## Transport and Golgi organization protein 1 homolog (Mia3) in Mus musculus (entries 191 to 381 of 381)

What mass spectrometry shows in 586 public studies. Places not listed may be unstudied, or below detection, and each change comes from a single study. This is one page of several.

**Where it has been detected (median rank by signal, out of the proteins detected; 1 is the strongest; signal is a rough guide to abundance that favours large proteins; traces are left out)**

* visceral adipose tissue; no. 2700 of 6300 (2 studies, 2700 to 2800)
* small intestine epithelium; no. 2200 of 4200 (2 studies, 2000 to 2500)
* left ventricle; no. 2400 of 4900 (4 studies, 1700 to 2600)
* osteoclasts; no. 2000 of 3400 (1 study)
* dentate gyrus; no. 2400 of 4700 (1 study)
* muscle stem cells; no. 2700 of 5900 (2 studies, 2500 to 2800)
* skeletal muscle; no. 2100 of 3800 (8 studies, middle half 1600 to 2500)
* gonadal white adipocytes; no. 3000 of 7600 (1 study)
* cortical cultures (Mus musculus with Human alphaherpesvirus 1); no. 2300 of 4100 (1 study)
* frontal cortex; no. 2600 of 5400 (2 studies, 2500 to 2700)
* lymph node fibroblastic reticular cells; no. 1900 of 2800 (1 study)
* alveolar macrophages; no. 2200 of 4000 (1 study)
* embryonic stem cells; no. 2500 of 5100 (22 studies, middle half 2200 to 3000)
* skin; no. 2600 of 5400 (2 studies, 1800 to 3500)
* soleus muscle; no. 2500 of 4900 (4 studies, 720 to 2600)
* pelvis; no. 2800 of 6100 (1 study)
* forepaw; no. 2100 of 3500 (1 study)
* γδT17 cells; no. 2800 of 6100 (1 study)
* pluripotent stem cells; no. 3000 of 7000 (1 study)
* nucleus pulposus; no. 2400 of 4300 (1 study)
* hippocampus; no. 2800 of 5800 (17 studies, middle half 2200 to 3000)
* brain endothelial cells; no. 2400 of 4300 (5 studies, 1200 to 2700)
* microglia; no. 2900 of 6100 (8 studies, middle half 2500 to 3200)
* hematopoietic progenitor cells; no. 3000 of 6600 (1 study)
* leukemia stem cells; no. 2900 of 6100 (2 studies, 2300 to 3400)
* forearm bone; no. 3000 of 6400 (1 study)
* cortico-hippocampal neurons; no. 2300 of 3800 (1 study)
* Hoxb8-derived neutrophils; no. 2300 of 3900 (1 study)
* paw skin; no. 3100 of 6900 (2 studies, 2900 to 3300)
* glomerulus; no. 2700 of 5100 (4 studies, 1200 to 3700)
* lung tumor; no. 2600 of 5000 (2 studies, 1500 to 3800)
* pancreatic cancer organoids; no. 2700 of 5100 (1 study)
* immortalized bone marrow-derived macrophages; no. 2700 of 5100 (3 studies, 2400 to 3000)
* late 2-cell embryo; no. 2700 of 5200 (2 studies)
* Hoxb8-derived macrophages; no. 2700 of 5100 (2 studies, 2400 to 3000)
* inhibitory forebrain neurons; no. 2300 of 3800 (1 study)
* bone marrow neutrophils; no. 2400 of 4100 (2 studies, 2100 to 2800)
* cortical cultures; no. 2500 of 4200 (1 study)
* bone marrow; no. 3300 of 7600 (2 studies, 3200 to 3500)
* C2C12 myotubes; no. 2400 of 3800 (3 studies, 1300 to 2500)
* neuroblastoma tumor; no. 3500 of 8200 (2 studies, 3200 to 3700)
* embryonic cerebral cortex; no. 3000 of 6200 (2 studies, 2900 to 3200)
* blastocyst; no. 2600 of 4400 (3 studies, 2400 to 3100)
* cultured microglia; no. 3300 of 7000 (1 study)
* marginal zone B cells; no. 2800 of 4900 (1 study)
* splenic marginal zone B cells; no. 2800 of 4900 (1 study)
* MII oocytes; no. 2900 of 5200 (2 studies, 2800 to 3000)
* late 1-cell embryo; no. 2900 of 5200 (2 studies, 2800 to 3000)
* GT1-7 cells; no. 2500 of 3700 (1 study)
* splenic red pulp macrophages; no. 3300 of 6400 (1 study)
* gastrocnemius muscle; no. 2800 of 4700 (2 studies, 2200 to 3500)
* circle of Willis; no. 2600 of 4000 (1 study)
* quadriceps muscle; no. 2700 of 4200 (2 studies, 2000 to 3400)
* reprogrammed hepatocytes; no. 2600 of 3800 (1 study)
* hypothalamus; no. 3600 of 6700 (4 studies, 3300 to 4800)
* retinal progenitor cells; no. 3000 of 4700 (1 study)
* brown adipose tissue; no. 3000 of 4700 (7 studies, 780 to 3300)
* adipose tissue; no. 3600 of 6500 (1 study)
* CD4+ T cells; no. 3800 of 7100 (5 studies, 1200 to 4000)
* blood myeloid cells; no. 3600 of 6000 (1 study)
* BV-2 cells; no. 3900 of 7100 (2 studies, 3400 to 4500)
* iKras PDAC cells; no. 3400 of 5100 (1 study)
* Hepa 1-6 cells; no. 4300 of 7800 (1 study)

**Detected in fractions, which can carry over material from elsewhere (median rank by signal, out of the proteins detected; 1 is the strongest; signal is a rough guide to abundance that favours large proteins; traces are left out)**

* intestine, integral membranes; no. 88 of 1900 (1 study)
* embryonic stem cells, cell surface; no. 75 of 1000 (1 study)
* primary hepatocytes, insoluble fraction; no. 140 of 2200 (1 study)
* liver, post-nuclear supernatant; no. 250 of 3800 (1 study)
* primary myoblasts, cytoplasm; no. 290 of 3800 (1 study)
* primary hepatocytes, culture medium; no. 270 of 2900 (1 study)
* prostate dorsolateral lobe, extracellular matrix; no. 180 of 1200 (1 study)
* tail tendon, high salt/SDS extract; no. 190 of 1100 (1 study)
* kidney, integral membranes; no. 260 of 1700 (1 study)
* liver, nuclear extract; no. 530 of 6500 (1 study)
* spleen, integral membranes; no. 310 of 2200 (1 study)
* pancreas, soluble fraction; no. 430 of 4000 (1 study)
* testis, 80S ribosomes; no. 280 of 1300 (1 study)
* brain, membranes; no. 560 of 4300 (2 studies, 440 to 670)
* lung, integral membranes; no. 400 of 2200 (1 study)
* liver, cytoplasm; no. 740 of 6600 (1 study)
* cerebral cortex, synaptosomes; no. 660 of 4800 (1 study)
* cerebral cortex, synaptoneurosomes; no. 920 of 8600 (1 study)
* hippocampus, synaptosomes; no. 690 of 4800 (1 study)
* liver, mitochondria; no. 480 of 2200 (3 studies, 170 to 750)
* urinary bladder, integral membranes; no. 470 of 1800 (1 study)
* heart, membranes; no. 810 of 4900 (1 study)
* gastrocnemius muscle, soluble fraction; no. 770 of 4300 (1 study)
* brain and spinal cord, myelin; no. 780 of 4400 (1 study)
* embryonic stem cells, chromatin; no. 1100 of 7900 (1 study)
* intestinal organoids, mitochondria; no. 700 of 2700 (1 study)
* heart left ventricle, soluble fraction; no. 1100 of 5500 (1 study)
* mesothelial cells, membranes; no. 1200 of 6000 (1 study)
* bone marrow, membranes; no. 1500 of 8500 (1 study)
* retina, membranes; no. 1200 of 4200 (1 study)
* small intestinal epithelial cells, membranes; no. 1500 of 6400 (1 study)
* kidney, nuclear extract; no. 1700 of 7200 (1 study)
* gonadal white adipocytes, culture medium; no. 1800 of 6900 (1 study)
* C2C12 cells, cytoplasm; no. 2000 of 6900 (1 study)

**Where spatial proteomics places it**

* endoplasmic reticulum; cortical neurons, kidney, liver, tibialis anterior muscle
* endoplasmic reticulum and golgi apparatus; E14TG2a cells

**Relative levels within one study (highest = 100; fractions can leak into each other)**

* liver 100, kidney 32, brain 27
* liver 100, kidney 61, brain 40
* liver 100, large intestine 99, stomach 60, small intestine 53, down to bone marrow 21
* sciatic nerve 100, dorsal root ganglion 74, paw skin 42, dorsal spinal cord 26
* fractions of 4T1 cells: motile vesicles 100, 2800 g pellet 64, large extracellular vesicles 21, blebbisomes 19, down to small extracellular vesicles 2

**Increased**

* LPS + IL-4 stimulation vs naive — primary B cells from mouse lymph nodes, activated in culture — 2.3× (n=3)
* activated vs naive — primary B cells from mouse lymph nodes — 2.4× (n=3)
* LPS and IL-4 (24 h) vs naive — CD19+ B cells sorted from lymph nodes of adult C57BL/6 mice — 1.6× (n=3)
* anti-CD40 + IL-4 (40 h) vs naive — B cells purified from lymph nodes of adult C57BL/6 mice — 2.1× (n=3)
* anti-IgM (40 h) vs naive — B cells purified from lymph nodes of adult C57BL/6 mice — 1.7× (n=3)
* anti-IgM + anti-CD40 + IL-4 (40 h) vs naive — B cells purified from lymph nodes of adult C57BL/6 mice — 1.7× (n=3)
* anti-IgM + IL-4 (40 h) vs naive — B cells purified from lymph nodes of adult C57BL/6 mice — 1.8× (n=3)
* Emc3 knockout vs floxed control — brown adipose tissue of mice — 1.9× (n=3)
* 24 h starvation vs untreated — cultured Kras-driven mouse cancer cells (PMXS vector control line) — 1.3× (n=3)
* high-fat diet-induced obesity vs chow-fed control — inguinal white adipose tissue of adult male C57BL/6J mice — 1.8× (n=5)
* wild-type Citrobacter rodentium infection vs uninfected — intestinal epithelial cells isolated from the colon of mice — 1.3× (n=2)
* Slc33a1 knockout with empty vector vs Slc33a1 cDNA add-back — Slc33a1 knockout KPK mouse lung cancer cells — 1.5× (n=3)
* DEN-induced tumor vs nontumor tissue of DEN-treated mice — mitochondria isolated from liver of adult C3H/HeJ mice — 1.6× (n=9)
* hepatocyte Tsc1 knockout with RagA GTP vs wild type — livers of adult female mice after 24 h fasting — 1.4× (n=4)
* valinomycin with oleic acid vs valinomycin alone — mouse NIH-3T3 fibroblasts — quantified only in Valinomycin + oleic acid (n=3)
* Ube2h conditional knockout (Vav1-Cre) vs wild type — sorted blood reticulocytes of mice — 1.7× (n=3)
* Maea conditional knockout (Vav1-Cre) vs wild type — sorted blood reticulocytes of mice — 2.1× (n=2)
* zygotene vs leptotene spermatocytes — sorted male germ cells from mouse testis — 1.7× (n=3)

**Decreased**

* trametinib plus nintedanib (3 days) vs untreated — secreted proteins in concentrated culture supernatant of mouse 9091 pancreatic cancer cells — 4.6× (n=3)
* trametinib plus nintedanib (7 days) vs untreated — secreted proteins in concentrated culture supernatant of mouse 9091 pancreatic cancer cells — 1.7× (n=3)
* day 3 vs day 0 of reprogramming, wild-type — mouse embryonic fibroblasts and early iPSC colonies during reprogramming with Yamanaka factors — 2× (n=3)
* day 3 vs day 0 of reprogramming, CYLD-deficient — mouse embryonic fibroblasts and early iPSC colonies during reprogramming with Yamanaka factors — 2.1× (n=3)
* Western diet with sugar water vs low-fat control diet — liver of adult male B6129SF1/J mice — 3.2× (n=10)
* high-fat diet vs regular chow diet, 3 months — liver of Ldlr-deficient mice — 3.2× (n=6)
* liver-specific Lonp1 knockout vs wild type — liver of mice — 1.7× (n=3)
* valinomycin vs vehicle — mouse NIH-3T3 fibroblasts — quantified only in DMSO control (n=3)
* postnatal day 15 vs day 10 — oocytes isolated from mouse ovaries — 1.8× (n=6)
* BB94 vs DMSO — conditioned medium of cultured pancreatic cancer cells derived from KPCP mouse tumors — 1.6× (n=3)

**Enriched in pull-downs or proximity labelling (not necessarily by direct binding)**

* TurboID pull-down vs general negative control — TurboID streptavidin pull-downs from mouse embryonic fibroblast cells — 5.2× (n=5)
* anti-Z-AAT immunoprecipitation in PiZ mice vs in wild-type mice — anti-human alpha-1 antitrypsin immunoprecipitates from livers of male C57BL/6J mice — 5× (n=4)
* biotin added vs no biotin, after yeast cell uptake — streptavidin pull-downs from mouse MuTuDC dendritic cells expressing TurboID-IRAP — 12× (n=4)
* wild-type SFPQ pull-down vs empty vector, both under oxidative stress — co-immunoprecipitations from mouse N2A cells expressing HA-tagged human SFPQ variants or empty vector — 2.2× (n=4)
* NLS-truncated SFPQ pull-down vs empty vector, both under oxidative stress — co-immunoprecipitations from mouse N2A cells expressing HA-tagged human SFPQ variants or empty vector — 2.2× (n=4)

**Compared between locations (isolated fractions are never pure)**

* MoVes vs small EVs — extracellular vesicles from mouse 4T1 breast cancer cells — 52× higher (n=3)
* MoVes vs large EVs — extracellular vesicles from mouse 4T1 breast cancer cells — 4.1× higher (n=3)
* isolated brain endothelial cells vs full brain tissue — Mus musculus — 3.1× higher (n=4)
* distal vs proximal colon epithelium — Mus musculus — 15× lower (n=4)
* dorsal spinal cord vs dorsal root ganglia — Mus musculus — 2.8× lower (n=6)
* kidney vs brain — Mus musculus — 1.5× higher (n=2)
* kidney vs liver, ZT4 — Mus musculus nuclear extract — 4.6× lower (n=3)
* kidney vs liver, ZT7 — Mus musculus nuclear extract — 2.8× lower (n=3)
* kidney vs liver, ZT10 — Mus musculus nuclear extract — 4.7× lower (n=3)
* liver vs brain — Mus musculus — 3.7× higher (n=2)
* pericentric heterochromatin vs whole nuclei, liver — Mus musculus liver — quantified only in liver nuclei (n=3)
* liver vs brain — Mus musculus — 2.4× higher (n=2)
* lung vs liver, ZT7 — Mus musculus nuclear extract — 4.8× lower (n=3)
* lung vs liver, ZT10 — Mus musculus nuclear extract — 4.4× lower (n=3)
* nucleus vs cytosol — mouse neural stem cells — 1.7× higher (n=4)
* pDC vs cDC2 — Mus musculus — 1.5× higher (n=4)
* TIS vs parental cell lysate — Mus musculus T-cell blasts — 5.9× higher (n=3)
* thymus vs spleen — Mus musculus — 2.3× higher (n=3)

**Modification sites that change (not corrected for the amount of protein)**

* S1286 phosphorylation (Q8BI84): human ULK1 re-expression vs vector control, both starved in HBSS — ULK1/ULK2 double knockout mouse embryonic fibroblasts — 17× higher (n=5)
* S1414 phosphorylation (Q8BI84): human ULK1 re-expression vs vector control, both starved in HBSS — ULK1/ULK2 double knockout mouse embryonic fibroblasts — 7.4× higher (n=5)
* S1566 phosphorylation (Q8BI84): high KCl (56 mM, 5 min) vs low KCl (5.6 mM, 5 min) — cultured hippocampal neurons from mouse embryos (DIV21) — 1.6× higher (n=4)
* S1566 phosphorylation (Q8BI84): pilocarpine-induced status epilepticus vs mock treatment, both 4 h after, diazepam given to both — hippocampus of adult male C57BL/6N mice — 1.6× higher (n=4)
* S1566 phosphorylation (Q8BI84): long-acting glucagon analogue vs vehicle, chow diet — liver of mice — 2.9× higher (n=4)
* S1733 phosphorylation (Q8BI84): quizartinib (24 h) vs untreated — mouse Ba/F3 cells expressing FLT3-ITD with the insertion in the juxtamembrane domain — 1.5× higher (n=4)
* S1733 phosphorylation (Q8BI84): day 3 vs day 1 after plating, Erk1 R84H — mouse NIH3T3 cell clones stably expressing human Erk1 — 2.2× lower (n=3)
* S1754 phosphorylation (Q8BI84): JAK2 V617F vs wild-type JAK2, both untreated — mouse Ba/F3 pro-B cells expressing JAK2 — 1.5× higher (n=4)
* S1765 phosphorylation (Q8BI84): insulin (100 nM, 10 min) vs no insulin, in control cells — mouse 3T3-L1 adipocytes differentiated in culture — 1.8× lower (n=6)
* S1765 phosphorylation (Q8BI84): JAK2 V617F vs wild-type JAK2, both untreated — mouse Ba/F3 pro-B cells expressing JAK2 — 31× lower (n=4)
* S1766 phosphorylation (Q8BI84): insulin (100 nM, 10 min) vs no insulin, in control cells — mouse 3T3-L1 adipocytes differentiated in culture — 1.9× lower (n=6)
* S1766 phosphorylation (Q8BI84): insulin (100 nM, 10 min) vs no insulin, in TNF-treated cells — mouse 3T3-L1 adipocytes differentiated in culture — 1.7× lower (n=4)
* S1766 phosphorylation (Q8BI84): insulin (100 nM, 10 min) vs no insulin, in antimycin A-treated cells — mouse 3T3-L1 adipocytes differentiated in culture — 1.6× lower (n=4)
* S1766 phosphorylation (Q8BI84): chronic insulin vs untreated, both insulin-stimulated — mouse 3T3-L1 adipocytes differentiated in culture — 1.5× higher (n=4)
* S1769 and/or S1770 phosphorylation (Q8BI84): chronic insulin vs untreated, both insulin-stimulated — mouse 3T3-L1 adipocytes differentiated in culture — 1.6× higher (n=4)
* S1770 phosphorylation (Q8BI84): 72 h of epiblast-like cell induction vs untreated — mouse embryonic stem cells (E14TG2a) differentiated towards epiblast-like cells — quantified only in 72 h (n=4)
* S1770 phosphorylation (Q8BI84): high KCl (56 mM, 5 min) vs low KCl (5.6 mM, 5 min) — cultured hippocampal neurons from mouse embryos (DIV21) — 1.4× lower (n=4)
* S1917 phosphorylation (Q8BI84): insulin (100 nM, 10 min) vs no insulin, in antimycin A-treated cells — mouse 3T3-L1 adipocytes differentiated in culture — 1.8× lower (n=4)
* S1917 phosphorylation (Q8BI84): JAK2 V617F vs wild-type JAK2, both untreated — mouse Ba/F3 pro-B cells expressing JAK2 — quantified only in WT untreated (n=4)
* S1917 phosphorylation (Q8BI84): EPO vs untreated, wild-type JAK2 — mouse Ba/F3 pro-B cells expressing JAK2 — quantified only in WT untreated (n=4)
* S1917 phosphorylation (Q8BI84): 32 °C vs 37 °C, both in 350 mOsm/l medium — quiescent primary lung fibroblasts from mice, grown to confluence in culture — 1.6× lower (n=2)
* S362 phosphorylation (Q8BI84): dexamethasone vs untreated, both insulin-stimulated — mouse 3T3-L1 adipocytes differentiated in culture — 11× lower (n=4)
* S362 phosphorylation (Q8BI84): dexamethasone vs untreated, both unstimulated — mouse 3T3-L1 adipocytes differentiated in culture — 19× lower (n=4)
* S537 phosphorylation (Q8BI84): 32 °C vs 37 °C, both in 350 mOsm/l medium — quiescent primary lung fibroblasts from mice, grown to confluence in culture — 1.3× lower (n=2)
* S820 phosphorylation (Q8BI84): dexamethasone vs untreated, both insulin-stimulated — mouse 3T3-L1 adipocytes differentiated in culture — 6× lower (n=4)
* S820 phosphorylation (Q8BI84): dexamethasone vs untreated, both unstimulated — mouse 3T3-L1 adipocytes differentiated in culture — 7.2× lower (n=4)
* S820 phosphorylation (Q8BI84): TNF vs untreated, both unstimulated — mouse 3T3-L1 adipocytes differentiated in culture — 1.5× lower (n=4)
* S820 phosphorylation (Q8BI84): long-acting glucagon analogue vs vehicle, chow diet — liver of mice — 1.8× higher (n=4)
* S820 phosphorylation (Q8BI84): 450 mOsm/l medium vs 350 mOsm/l control, both at 37 °C — quiescent primary lung fibroblasts from mice, grown to confluence in culture — 1.4× lower (n=2)
* S820 phosphorylation (Q8BI84): 32 °C vs 37 °C, both in 350 mOsm/l medium — quiescent primary lung fibroblasts from mice, grown to confluence in culture — 1.5× lower (n=2)
* T1023 O-GalNAc glycosylation (Q8BI84): Galnt3 knockout vs wild type — submandibular gland of six-month-old female mice — 2.6× lower (n=2)
* T1023 O-GalNAc glycosylation (Q8BI84): Galnt3 knockout vs wild type — submandibular gland of six-month-old male mice — 1.6× lower (n=2)
* T1070 O-GalNAc glycosylation (Q8BI84): Galnt3 knockout vs wild type — submandibular gland of six-month-old female mice — 3× lower (n=2)
* T1070 O-GalNAc glycosylation (Q8BI84): Galnt3 knockout vs wild type — submandibular gland of six-month-old male mice — 1.8× lower (n=2)
* T1726 phosphorylation (Q8BI84): insulin stimulation vs no insulin, both untreated — 3T3-L1 adipocytes differentiated in culture from fibroblasts — 1.5× lower (n=4)
* T771 phosphorylation (Q8BI84): dexamethasone vs untreated, both unstimulated — mouse 3T3-L1 adipocytes differentiated in culture — 14× lower (n=4)